Oryza sativa OsJ_36750 K Homology domain-containing protein

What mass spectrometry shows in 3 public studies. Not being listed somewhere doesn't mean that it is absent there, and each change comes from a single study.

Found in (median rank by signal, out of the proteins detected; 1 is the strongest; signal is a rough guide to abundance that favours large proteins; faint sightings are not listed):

* cultured cells: rank 830 of 1900 (1 study)
* leaf: rank 2100 of 7700 (2 studies, 1900 to 2300)
* seed: rank 3800 of 6000 (1 study)

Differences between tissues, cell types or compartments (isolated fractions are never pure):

* Oryza sativa; seed vs leaf: 2.4-fold lower (n=3)